# Sus scrofa CHD2, DNA helicase [A0A287A4M4]

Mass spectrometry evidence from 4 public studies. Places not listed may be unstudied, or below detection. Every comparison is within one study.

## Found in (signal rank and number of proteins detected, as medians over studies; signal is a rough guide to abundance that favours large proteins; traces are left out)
  pancreatic ductal organoids | no. 1400 of 8300 (1 study)
  endometrium | no. 2200 of 5100 (1 study)
  granulosa cells | no. 2100 of 3700 (2 studies, 1600 to 2500)